== Trypanosoma brucei hypothetical protein, conserved (Tb927.7.760) [Tb927.7.760:mRNA-p1] ==

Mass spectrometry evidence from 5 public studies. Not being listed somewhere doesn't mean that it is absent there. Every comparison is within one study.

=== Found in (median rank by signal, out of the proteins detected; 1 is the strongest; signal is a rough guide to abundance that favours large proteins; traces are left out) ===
- bloodstream form — rank 1300 of 3900 (1 study)
- cultured cells — rank 1500 of 3700 (4 studies, 1400 to 2300)

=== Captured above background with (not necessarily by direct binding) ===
- streptavidin pull-downs from Trypanosoma brucei bloodstream forms; CARP3-BirA* proximity labelling vs control: quantified only in CARP3-BirA* (n=3)